== PA5317 (Probable binding protein component of ABC dipeptide transporter), Pseudomonas aeruginosa [Q9HTN7] ==

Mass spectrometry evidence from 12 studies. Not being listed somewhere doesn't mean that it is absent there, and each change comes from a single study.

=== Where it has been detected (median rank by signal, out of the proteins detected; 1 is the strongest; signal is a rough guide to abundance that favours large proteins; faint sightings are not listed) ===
* cultured cells (Pseudomonas aeruginosa with Pseudomonas phage WCHPA-P1); rank 1000 of 3400 (1 study)
* cultured cells; rank 1200 of 3100 (8 studies, middle half 890 to 1300)
* cultured cells (Pseudomonas aeruginosa with Pseudomonas phage phiKZ); rank 1600 of 3000 (2 studies, 1400 to 1800)

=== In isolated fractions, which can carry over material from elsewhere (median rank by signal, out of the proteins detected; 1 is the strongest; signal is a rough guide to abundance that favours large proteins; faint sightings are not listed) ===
* cultured cells, culture medium; rank 170 of 590 (1 study)
* cultured cells, cell surface; rank 270 of 930 (1 study)

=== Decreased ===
* aztreonam (4 h) vs untreated 4 h control, in Pseudomonas aeruginosa clinical isolate LESB58 grown in cation-adjusted Mueller-Hinton broth: 5.1x (n=4)
* piperacillin (4 h) vs untreated 4 h control, in Pseudomonas aeruginosa clinical isolate LESB58 grown in cation-adjusted Mueller-Hinton broth: 5.7x (n=4)